**Rattus norvegicus Hadh Hydroxyacyl-coenzyme A dehydrogenase, mitochondrial [Q9WVK7]**

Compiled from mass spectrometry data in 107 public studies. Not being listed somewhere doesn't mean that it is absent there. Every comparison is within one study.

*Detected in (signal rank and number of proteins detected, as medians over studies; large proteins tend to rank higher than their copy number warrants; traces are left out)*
• kidney tubules [no. 53 of 5900 (1 study)]
• primary hepatocytes [no. 33 of 2200 (1 study)]
• left ventricle [no. 97 of 5400 (1 study)]
• INS-1 cells [no. 97 of 5000 (1 study)]
• liver [no. 83 of 3000 (14 studies, middle half 45 to 110)]
• right ventricle [no. 85 of 3200 (2 studies, 71 to 99)]
• INS-1E cells [no. 120 of 6300 (2 studies, 72 to 170)]
• INS-1 832/13 cells [no. 88 of 3200 (1 study)]
• heart [no. 71 of 2100 (13 studies, middle half 62 to 96)]
• glomerulus [no. 130 of 6200 (1 study)]
• heart ventricle [no. 79 of 2100 (1 study)]
• kidney [no. 120 of 4000 (6 studies, 54 to 150)]
• left atrium [no. 160 of 5600 (1 study)]
• right atrium [no. 160 of 5700 (1 study)]
• heart left ventricle [no. 130 of 3000 (6 studies, 20 to 490)]
• liver microtissues [no. 82 of 880 (1 study)]
• muscle [no. 130 of 1400 (1 study)]
• atrial cardiomyocytes [no. 340 of 4400 (1 study)]
• skeletal muscle [no. 260 of 2600 (2 studies, 180 to 350)]
• colon [no. 230 of 1800 (1 study)]
• ovary [no. 270 of 2400 (1 study)]
• tibialis anterior muscle [no. 140 of 640 (1 study)]
• lung [no. 420 of 5100 (3 studies, 400 to 460)]
• testis [no. 370 of 3000 (4 studies, 260 to 470)]
• plantaris muscle [no. 240 of 1100 (1 study)]
• submandibular gland [no. 500 of 4700 (1 study)]
• Sertoli cells [no. 510 of 4400 (1 study)]
• thymus [no. 480 of 3800 (1 study)]
• cochlea [no. 360 of 2000 (1 study)]
• trigeminal ganglion [no. 580 of 4800 (1 study)]
• medial prefrontal cortex [no. 620 of 4500 (1 study)]
• cardiomyocytes [no. 580 of 3500 (4 studies, 200 to 720)]
• C6 cells [no. 280 of 770 (1 study)]
• cerebellar white matter [no. 750 of 4900 (1 study)]
• spinal cord [no. 810 of 5500 (4 studies, 280 to 1200)]
• spinal dorsal horn [no. 450 of 1700 (1 study)]
• spleen [no. 610 of 2600 (1 study)]
• visual cortex [no. 520 of 1900 (1 study)]
• RCS cells [no. 700 of 3400 (1 study)]
• gastrocnemius muscle [no. 260 of 400 (1 study)]
• bone marrow mesenchymal stromal cells [no. 1100 of 7300 (1 study)]
• NR8383 cells [no. 810 of 3700 (2 studies, 800 to 810)]
• oligodendrocyte precursor cells [no. 780 of 3400 (1 study)]
• cardiomyocyte-neuron co-culture [no. 720 of 2500 (1 study)]
• brain [no. 860 of 3200 (9 studies, middle half 790 to 1300)]
• neurointermediate lobe of pituitary [no. 1400 of 7400 (2 studies, 1100 to 1700)]
• cerebellum molecular layer [no. 1200 of 5100 (1 study)]
• nucleus accumbens [no. 1300 of 5900 (2 studies, 560 to 2100)]
• hippocampus [no. 1300 of 4800 (7 studies, 920 to 2200)]
• frontal cortex [no. 1500 of 5800 (2 studies, 1300 to 1700)]
• primitive heart tube [no. 1800 of 7100 (1 study)]
• lateral septum [no. 1400 of 3800 (1 study)]
• NR8383 macrophages [no. 810 of 1300 (1 study)]
• spermatocytes [no. 1500 of 4300 (1 study)]
• cultured neuronal cells [no. 1900 of 6300 (1 study)]
• cortical neurons [no. 1700 of 4700 (1 study)]
• cardiac fibroblasts [no. 1300 of 2800 (1 study)]
• cerebral cortex [no. 1800 of 3900 (1 study)]
• PC12 cells [no. 1800 of 3700 (2 studies)]
• neocortex [no. 1800 of 3300 (1 study)]
• spermatids [no. 2200 of 4200 (1 study)]
• astrocytes [no. 2300 of 3700 (1 study)]
• heart primordium [no. 3200 of 7200 (1 study)]
• medial amygdala [no. 2800 of 4500 (1 study)]

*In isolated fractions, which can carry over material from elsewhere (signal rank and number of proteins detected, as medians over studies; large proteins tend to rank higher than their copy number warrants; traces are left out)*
• INS-1E cells, membranes [no. 42 of 9300 (1 study)]
• outer renal cortex, depleted of abundant proteins [no. 39 of 1500 (1 study)]
• juxtamedullary renal cortex, depleted of abundant proteins [no. 46 of 1500 (1 study)]
• right ventricle, mitochondria [no. 140 of 2500 (1 study)]
• kidney, mitochondria [no. 100 of 810 (1 study)]
• heart, mitochondria [no. 100 of 790 (1 study)]
• primary hepatocytes, culture medium [no. 98 of 720 (1 study)]
• INS-1E cells, nucleus [no. 640 of 9300 (1 study)]
• liver, microsomes [no. 520 of 5400 (1 study)]
• INS-1E cells, cytoplasm [no. 690 of 6800 (1 study)]
• frontal cortex, synaptosomes [no. 1400 of 6700 (1 study)]

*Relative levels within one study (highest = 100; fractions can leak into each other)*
• right ventricle 100, left ventricle 80, right atrium 29, left atrium 29
• heart 100, liver 73, kidney 28, skeletal muscle 28, down to brain 3
• kidney 100, skeletal muscle 29, testis 22, lung 21
• liver 100, kidney 71, testis 22, brain 10
• fractions of INS-1E cells: membranes 100, whole 42, nucleus 16, cytoplasm 14

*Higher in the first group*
• 7-day myotubes vs undifferentiated myoblasts — membrane-enriched fraction of rat L6 myoblast cell line differentiated into myotubes — 1.5-fold (n=3)

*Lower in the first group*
• TNBS-induced ulcerative colitis vs untreated control — colon tissue of rats — 1.5-fold (n=3)
• bile acid diet (1% w/w, 10 days) vs control diet — colonic epithelial cells isolated from male Wistar Munich rats — 1.4-fold (n=5)
• myocardial infarction vs sham operation, 15 days after operation — heart tissue of rats — 1.9-fold (n=3)
• 15 days vs day of myocardial infarction, untreated — heart tissue of rats — 2.1-fold (n=3)
• supravalvar aortic stenosis vs sham control, both sedentary — left ventricle myocardium of adult Wistar rats — 1.8-fold (n=10)
• pregnancy (day 18 of gestation) vs non-pregnant — liver of adult female Wistar rats — 1.5-fold (n=7)
• Tbx18 transduction vs GFP transduction — neonatal rat ventricular myocytes in culture — 1.6-fold (n=5)

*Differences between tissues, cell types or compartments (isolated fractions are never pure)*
• brain vs liver — Rattus norvegicus — 9.9-fold lower (n=3)
• C6 glioma cells vs astrocytes — Rattus norvegicus — 2.4-fold higher (n=11)
• cardiac fibroblasts vs cardiomyocytes — Rattus norvegicus — 3.1-fold lower (n=3)
• defect callus with scaffold vs contralateral bone, diabetic rats, 21 days — femoral bone tissue of rats — 1.6-fold higher (n=4)
• cytoplasm vs total lysate — Rattus norvegicus INS-1E cells — 4-fold lower (n=3)
• membrane fraction vs total lysate — Rattus norvegicus INS-1E cells — 1.9-fold higher (n=3)
• nucleus vs total lysate — Rattus norvegicus INS-1E cells — 2.4-fold lower (n=3)
• kidney vs lung — Rattus norvegicus — 5.1-fold higher (n=8, technical repeats)
• kidney vs liver — Rattus norvegicus — 1.6-fold lower (n=3)
• tubules vs glomeruli, after ex vivo perifusion — Rattus norvegicus — 3.8-fold higher (n=3)
• left atrium vs left ventricle — heart tissue of rats — 2.8-fold lower (n=3)
• liver vs brain — Rattus norvegicus — 27-fold higher (n=8, technical repeats)
• lung vs kidney — Rattus norvegicus — 5.1-fold lower (n=4)
• right atrium vs right ventricle — heart tissue of rats — 3.4-fold lower (n=3)
• skeletal muscle vs heart — Rattus norvegicus — 3-fold lower (n=8, technical repeats)
• leg muscle vs kidney — Rattus norvegicus — 3.1-fold lower (n=4)
• testis vs liver, both fresh frozen — Rattus norvegicus — 4.6-fold lower (n=4)
• testis vs kidney — Rattus norvegicus — 4.5-fold lower (n=4)
• testis vs liver — Rattus norvegicus — 4.3-fold lower (n=3)